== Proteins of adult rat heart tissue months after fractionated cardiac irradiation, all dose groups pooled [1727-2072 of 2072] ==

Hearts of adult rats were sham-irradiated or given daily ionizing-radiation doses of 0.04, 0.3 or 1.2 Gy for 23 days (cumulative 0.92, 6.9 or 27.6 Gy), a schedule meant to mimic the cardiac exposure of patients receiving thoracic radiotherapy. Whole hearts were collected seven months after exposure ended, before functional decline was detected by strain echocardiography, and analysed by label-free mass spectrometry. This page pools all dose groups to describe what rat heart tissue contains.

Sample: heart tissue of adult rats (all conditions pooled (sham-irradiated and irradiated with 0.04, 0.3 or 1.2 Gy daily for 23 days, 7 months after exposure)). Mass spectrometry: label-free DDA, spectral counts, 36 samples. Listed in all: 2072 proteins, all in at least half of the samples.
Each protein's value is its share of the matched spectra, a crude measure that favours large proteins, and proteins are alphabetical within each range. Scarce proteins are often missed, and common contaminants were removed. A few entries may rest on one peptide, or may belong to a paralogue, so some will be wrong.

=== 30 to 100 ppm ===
A0A096MK80, Uncharacterized protein
A0A0G2K6T8, Uncharacterized protein
Aamdc, Adipogenesis-associated, Mth938 domain-containing
Abracl, ABRA C-terminal-like
Acbd5, Acyl-CoA-binding domain-containing protein 5
Acly, ATP-citrate synthase
Acss2, Acyl-CoA synthetase short-chain family member 2
Ada, Adenosine deaminase
Agrn, Agrin
Aif1, Allograft inflammatory factor 1
Aldh16a1, Aldehyde dehydrogenase family 16 member A1
Ambp, Protein AMBP
Ap2a1, AP-2 complex subunit alpha
Apoc2, Apolipoprotein C-II
Apoc4, Apolipoprotein C-IV
App, Amyloid-beta precursor protein
Arf4, ADP-ribosylation factor 4
Arfgap1, ADP-ribosylation factor GTPase-activating protein 1
Arl1, ADP-ribosylation factor-like protein 1
Arl3, ADP-ribosylation factor-like protein 3
Armc1, Armadillo repeat-containing protein 1
Arpc1b, Actin-related protein 2/3 complex subunit 1B
Arpc3, Actin-related protein 2/3 complex subunit 3
Aspn, Asporin
Asrgl1, Isoaspartyl peptidase/L-asparaginase
Atp6v0a1, V-type proton ATPase 116 kDa subunit a 1
Atp6v1g2, V-type proton ATPase subunit G
Atp6v1h, V-type proton ATPase subunit H
Bclaf1, BCL2-associated transcription factor 1, isoform CRA_a
Bet1, BET1 homolog
Bloc1s2, BLOC1S2 isoform
C8a, Complement C8 alpha chain
Ccdc167, Coiled-coil domain-containing 167
Ccdc51, Coiled-coil domain-containing protein 51
Cds2, Phosphatidate cytidylyltransferase 2
Cfdp1, Craniofacial development protein 1
Cfh, Complement factor H
Chchd4, Mitochondrial intermembrane space import and assembly protein 40
Clic1, Chloride intracellular channel protein 1
Coa5, Cytochrome C oxidase assembly factor 5
Col14a1, Collagen type XIV alpha 1 chain
Col4a1, Collagen type IV alpha 1 chain
Colec12, Collectin-12
Cops3, COP9 signalosome complex subunit 3
Cops5, COP9 signalosome subunit 5
Cryl1, Lambda-crystallin homolog
Csrp2, Cysteine and glycine-rich protein 2
Cuedc1, CUE domain-containing 1
Cxadr, Coxsackievirus and adenovirus receptor homolog
Cyb5r1, NADH-cytochrome b5 reductase
Ddx17, DEAD (Asp-Glu-Ala-Asp) box polypeptide 17, isoform CRA_a
Denr, Density-regulated protein
Dmxl2, Dmx-like 2
Dnajb11, DnaJ homolog subfamily B member 11
Dnajb5, DnaJ heat shock protein family (Hsp40) member B5
Dnajc11, DnaJ (Hsp40) homolog, subfamily C, member 11
Dpp3, Dipeptidyl peptidase 3
Echdc3, Enoyl-CoA hydratase domain-containing protein 3, mitochondrial
Ecm1, Extracellular matrix protein 1
Eif2b4, Translation initiation factor eIF-2B subunit delta
Eif4e, Eukaryotic translation initiation factor 4E
Emilin1, Elastin microfibril interfacer 1
Eno2, Gamma-enolase
ENSEMBL:ENSBTAP00000024146, (Bos taurus) similar to alpha-2-macroglobulin isoform 1
Entpd2, Ectonucleoside triphosphate diphosphohydrolase 2
Epn2, Epsin-2
Eps8, Epidermal growth factor receptor kinase substrate 8
Ero1a, ERO1-like protein alpha
Ethe1, ETHE1, persulfide dioxygenase
F1LXY6, Uncharacterized protein
F1LZH0, Uncharacterized protein
F1LZY6, Uncharacterized protein
F8, Coagulation factor VIII
Fam114a1, Family with sequence similarity 114, member A1
Fam114a2, Family with sequence similarity 114, member A2
Farsb, Phenylalanyl-tRNA synthetase subunit beta
Fat4, FAT atypical cadherin 4
Fblim1, Filamin-binding LIM protein 1
Fdx2, Ferredoxin 2
Fgf1, Fibroblast growth factor 1
Flnb, Filamin B
Frmd5, FERM domain-containing 5
Fundc1, FUN14 domain-containing protein 1
Fxr2, FMR1 autosomal homolog 2
Fxyd6, FXYD domain-containing ion transport regulator 6
Gaa, Lysosomal alpha-glucosidase
Gart, Trifunctional purine biosynthetic protein adenosine-3
Ghitm, Growth hormone-inducible transmembrane protein
Glod4, Glyoxalase domain-containing protein 4
Gmfb, Glia maturation factor beta
Gnai3, Guanine nucleotide-binding protein G(i) subunit alpha-3
Gng11, Guanine nucleotide-binding protein G(I)/G(S)/G(O) subunit gamma-11
Gng2, Guanine nucleotide-binding protein subunit gamma
Gns, N-acetylglucosamine-6-sulfatase
Gp1ba, Glycoprotein Ib platelet subunit alpha
Gpd2, Glycerol-3-phosphate dehydrogenase, mitochondrial
Gphn, Gephyrin
Gps1, COP9 signalosome complex subunit 1
Gpt, Alanine aminotransferase 1
Gsn, Gelsolin
H3-3b, Histone H3.3
Habp4, Intracellular hyaluronan-binding protein 4
Hddc2, HD domain containing 2 (Predicted), isoform CRA_b
Hdhd2, Haloacid dehalogenase-like hydrolase domain-containing protein 2
Hebp1, Hebp1 protein
Hgs, Hepatocyte growth factor-regulated tyrosine kinase substrate
Hspb3, Heat shock 27kDa protein 3
Iars, Isoleucine-tRNA synthetase (Predicted)
Ide, Insulin-degrading enzyme
Igfbp7, Insulin-like growth factor binding protein 7, isoform CRA_b
Isca1, Iron-sulfur cluster assembly 1 homolog, mitochondrial
Isy1, Pre-mRNA-splicing factor ISY1 homolog
Itga5, Integrin alpha 5 (Mapped)
Itgb1bp2, Integrin beta 1 binding protein 2 (Predicted)
Jchain, Immunoglobulin joining chain
Kpna3, Importin subunit alpha
L1cam, Neural cell adhesion molecule L1
Lamtor3, Ragulator complex protein LAMTOR3
Larp4b, La ribonucleoprotein domain family, member 4B
Lbh, LBH regulator of WNT-signaling pathway
Lgalsl, Galectin
Lman2, Lectin, mannose-binding 2
Lmod2, Leiomodin-2
LOC100359600, Importin subunit alpha
LOC100909664, Centrosomal protein of 170 kDa-like
Lsm14b, LSM family member 14B
Lsm4, U6 snRNA-associated Sm-like protein LSm4
Lsp1, Lymphocyte specific 1, isoform CRA_a
M0RA79, Uncharacterized protein
Map2k1, Dual specificity mitogen-activated protein kinase kinase 1
Map3k20, Mitogen-activated protein kinase kinase kinase 20
Mapk3, Mitogen-activated protein kinase 3
Mapre3, Microtubule-associated protein RP/EB family member 3
Mat2a, S-adenosylmethionine synthase
Mbtd1, Mbt domain-containing 1
Mdp1, Magnesium-dependent phosphatase 1
Mettl7a, Methyltransferase like 7A, isoform CRA_b
Mfge8, Lactadherin
Mfn1, Mitofusin-1
Mgp, Matrix Gla protein
Mob4, MOB-like protein phocein
mrpl11, Mitochondrial ribosomal protein L11
Mrpl14, Large ribosomal subunit protein uL14m
Mrpl23, Large ribosomal subunit protein uL23m
Mrpl28, Mitochondrial ribosomal protein L28
Mrpl57, Mitochondrial ribosomal protein 63
Mrps14, Mitochondrial ribosomal protein S14
Mrps2, Mitochondrial ribosomal protein S2
Mrps6, Mitochondrial ribosomal protein S6
Msi2, Musashi RNA-binding protein 2
Mt-cyb, Cytochrome b
Mtx1, Metaxin 1
Myo18b, Myosin XVIIIb
Naa15, N(alpha)-acetyltransferase 15, NatA auxiliary subunit
Nae1, NEDD8-activating enzyme E1 regulatory subunit
Napa, Alpha-soluble NSF attachment protein
Nedd4, E3 ubiquitin-protein ligase
NEWGENE_621351, Collagen, type I, alpha 2
Nfs1, Cysteine desulfurase, mitochondrial
Nhlrc2, NHL repeat containing 2 (Predicted)
Nop16, Nucleolar protein 16
Nploc4, Nuclear protein localization protein 4 homolog
Nptn, Neuroplastin
Nrp1, Neuropilin-1
Ogn, Osteoglycin
Osbpl6, Oxysterol-binding protein
Oxnad1, Oxidoreductase NAD-binding domain containing 1 (Predicted), isoform CRA_b
P16391, RT1 class I histocompatibility antigen, AA alpha chain
P20762, Ig gamma-2C chain C region
Pabpc1, Polyadenylate-binding protein 1
Pcnx1, Pecanex-like protein 1
Pcp4, Calmodulin regulator protein PCP4
Pcyox1, Prenylcysteine oxidase 1
Pdxdc1, Pyridoxal-dependent decarboxylase domain containing 1
Pecr, Peroxisomal trans-2-enoyl-CoA reductase
Pgm2, Pgm2 protein
Phax, Phosphorylated adapter RNA export protein
Pkig, cAMP-dependent protein kinase inhibitor
Plg, Plasminogen
Pnkd, PNKD metallo-beta-lactamase domain-containing
Pnpla8, Patatin-like phospholipase domain-containing 8
Pnpt1, Polyribonucleotide nucleotidyltransferase 1
Poldip2, DNA polymerase delta-interacting protein 2
Polr3d, Polymerase (RNA) III (DNA directed) polypeptide D
Pomc, Pro-opiomelanocortin
Pon1, Serum paraoxonase/arylesterase 1
Ppm1g, Protein phosphatase 1G
Ppp1r13l, Protein phosphatase 1, regulatory subunit 13-like
Ppp2r5a, Serine/threonine-protein phosphatase 2A 56 kDa regulatory subunit
Ppt1, Palmitoyl-protein thioesterase 1
Prdm16, PR/SET domain 16
Prdx4, Peroxiredoxin-4
Prmt1, Protein arginine N-methyltransferase 1
Ptcd3, Pentatricopeptide repeat domain 3
Pxmp2, Peroxisomal membrane protein 2
Pxn, Myocardial ischemic preconditioning associated protein 7
Q505I4, UPF0235 protein C15orf40 homolog
Rab5a, Ras-related protein Rab-5A
Rad23a, RAD23 homolog A, nucleotide excision repair protein
Raph1, Ras association (RalGDS/AF-6) and pleckstrin homology domains 1
Rars1, Arginine--tRNA ligase, cytoplasmic
Rbbp7, Histone-binding protein RBBP7
Rcc1, LOC682908 protein
Rhoc, Ras homolog family member C
Rhot1, Ras homolog family member T1
Rpl27al7, Large ribosomal subunit protein uL15
Rtraf, RNA transcription, translation and transport factor protein
S100a16, S100 calcium binding protein A16 (Predicted), isoform CRA_a
Scarb2, Lysosome membrane protein 2
Scn7a, Sodium channel protein type 7 subunit alpha
Scoc, Short coiled-coil protein
Sdhaf3, Succinate dehydrogenase assembly factor 3, mitochondrial
Sec16a, Protein transport protein sec16
Sec22b, Vesicle-trafficking protein SEC22b
Setd7, Histone-lysine N-methyltransferase SETD7
Sgta, Small glutamine-rich tetratricopeptide repeat-containing protein alpha
Sh3bp5, SH3 domain-binding protein 5
Sh3glb2, Endophilin-B2
Slc12a4, Solute carrier family 12 member 4
Slc12a7, Solute carrier family 12 member 7
Slc27a1, Long-chain fatty acid transport protein 1
Slc7a6os, Liver regeneration-related protein
Slc9a1, Sodium/hydrogen exchanger 1
Smim8, Similar to RIKEN cDNA 1810030N24 (Predicted), isoform CRA_a
Snapin, SNARE-associated protein Snapin
Snrnp70, Small nuclear ribonucleoprotein U1 subunit 70
Sod3, Extracellular superoxide dismutase [Cu-Zn]
Sp1, Transcription factor Sp1
Spta1, Spectrin, alpha, erythrocytic 1
Sqor, Sqrdl protein
Srsf3, RCG61099, isoform CRA_b
Stat1, Signal transducer and activator of transcription
Stau1, Staufen double-stranded RNA-binding protein 1
Stxbp3, Syntaxin binding protein 3, isoform CRA_a
Synrg, Synergin gamma
Sypl1, Synaptophysin-like 1
Taf7, TATA-box binding protein associated factor 7
Tars2, Threonine--tRNA ligase, mitochondrial
Tgm2, Protein-glutamine gamma-glutamyltransferase 2
Thop1, Thimet oligopeptidase
Timm8b, Mitochondrial import inner membrane translocase subunit Tim8 B
Tmem135, Transmembrane protein 135
Tmem256, Transmembrane protein 256
Tmem263, RGD1563325 protein
Tmx2, Thioredoxin-related transmembrane protein 2
Trip10, Cdc42-interacting protein 4
Tsnax, Translin-associated protein X
Ttc38, Tetratricopeptide repeat domain 38
Ttgn1, Trans-Golgi network integral membrane protein TGN38
Ube2b, Ubiquitin-conjugating enzyme E2 B
Ubqln1, Ubiquilin-1
Uchl1, Ubiquitin carboxyl-terminal hydrolase isozyme L1
Uqcc4, Ubiquinol-cytochrome c reductase complex assembly factor 4
Vamp4, Vesicle-associated membrane protein 4
Wbp11, WW domain-binding protein 11
Wbp2, WW domain-binding protein 2
Xpo1, Exportin-1
Ythdf3, YTH N(6)-methyladenosine RNA-binding protein 3
Yy1, Transcription factor YY1
Zfp207, RCG33491, isoform CRA_b
Zfp638, Zinc finger protein 638

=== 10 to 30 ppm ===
A0A0G2JZV7, Uncharacterized protein
Adhfe1, Hydroxyacid-oxoacid transhydrogenase, mitochondrial
Agk, Acylglycerol kinase
Akr1c9, 3-alpha-hydroxysteroid dehydrogenase
Aldh1b1, Aldehyde dehydrogenase X, mitochondrial
Atp6v0d1, V-type proton ATPase subunit
Bag1, BAG family molecular chaperone regulator 1
Bdh2, Dehydrogenase/reductase SDR family member 6
Blvra, Biliverdin reductase A
Bnip1, Vesicle transport protein SEC20
Cacna2d2, Calcium channel, voltage-dependent, alpha 2/delta subunit 2
Capza2, F-actin-capping protein subunit alpha-2
Ccar1, Cell division cycle and apoptosis regulator 1
Ccdc47, PAT complex subunit CCDC47
Cd34, CD34 antigen (Predicted)
Cd59, CD59 glycoprotein
Cdc26, Anaphase-promoting complex subunit CDC26
Cfp, Complement factor properdin
Cnbp, CCHC-type zinc finger nucleic acid binding protein
Cops6, COP9 (Constitutive photomorphogenic) homolog, subunit 6 (Arabidopsis thaliana) (Predicted), isoform CRA_a
Cplx2, Complexin-2
Ctcf, CCCTC-binding factor, isoform CRA_a
Cul7, Cullin-7
D4A4L6, Uncharacterized protein
Dhx9, DEAH (Asp-Glu-Ala-His) box polypeptide 9 (Predicted)
Dkc1, H/ACA ribonucleoprotein complex subunit DKC1
Dmac2l, ATP synthase subunit s, mitochondrial
Dnm2, Dynamin-2
Dnttip2, Deoxynucleotidyltransferase, terminal,-interacting protein 2
Fgfr1op2, FGFR1 oncogene partner 2 homolog
Fkbp8, Peptidyl-prolyl cis-trans isomerase FKBP8
Fmc1, Protein FMC1 homolog
Gatad2b, GATA zinc finger domain-containing 2B
Hcfc1, Host cell factor 1
Hnrnpr, Heterogeneous nuclear ribonucleoprotein R
Homer1, Homer protein homolog 1
Icam1, Intercellular adhesion molecule 1
Itga6, Integrin subunit alpha 6
Jund, Transcription factor JunD
LOC108348175, Protein quaking-like
M0RBK4, Uncharacterized protein
M0RDL2, Uncharacterized protein
Maip1, m-AAA protease-interacting protein 1, mitochondrial
Man2c1, Alpha-mannosidase 2C1
Mapre1, Microtubule-associated protein RP/EB family member 1
Mpv17, Protein Mpv17
Mrpl37, Large ribosomal subunit protein mL37
Mrpl53, Mitochondrial ribosomal protein L53
Mrps10, 28S ribosomal protein S10, mitochondrial
Mrps5, Mitochondrial ribosomal protein S5
Naga, Alpha-N-acetylgalactosaminidase
Nudt2, Bis(5'-nucleosyl)-tetraphosphatase [asymmetrical]
Pcbd1, Pterin-4-alpha-carbinolamine dehydratase
Pcbp4, Poly(rC)-binding protein 4
Plcb4, 1-phosphatidylinositol 4,5-bisphosphate phosphodiesterase
Plin2, Perilipin
Pole3, DNA polymerase epsilon subunit 3
Ppm1b, Protein phosphatase 1B
Ppm1k, Protein phosphatase Mn(2+)-dependent 1K
Prkacb, cAMP-dependent protein kinase catalytic subunit beta
Rasal2, RAS protein activator-like 2
RGD1302996, Alpha-tubulin N-acetyltransferase 1
Rnpep, Aminopeptidase B
Rp1l1, RP1 like 1
Rpl26, Large ribosomal subunit protein uL24
Rpl34, 60S ribosomal protein L34
Rps27l, Small ribosomal subunit protein eS27-like
S100a10, Protein S100-A10
Sars2, Seryl-tRNA synthetase 2 (Predicted)
Sdhaf1, Succinate dehydrogenase assembly factor 1, mitochondrial
Sept9, Septin-9
Sirpa, Sirpa protein
Slc12a3, Solute carrier family 12 member 3
Smim13, Small integral membrane protein 13
Surf1, Surfeit locus protein 1
Taco1, Translational activator of cytochrome c oxidase 1
Tfg, TRK-fused gene protein
Tmed4, Transmembrane emp24 protein transport domain containing 4 (Predicted), isoform CRA_b
Tmem205, RGD1563250 (Predicted), isoform CRA_a
Tmx3, Thioredoxin-related transmembrane protein 3
Tssc4, U5 small nuclear ribonucleoprotein TSSC4
Txndc12, Thioredoxin domain-containing protein 12
Uri1, Similar to NNX3 (Predicted)
Xpnpep2, Xaa-Pro aminopeptidase 2
Zc3h15l1, Zinc finger CCCH domain-containing protein 15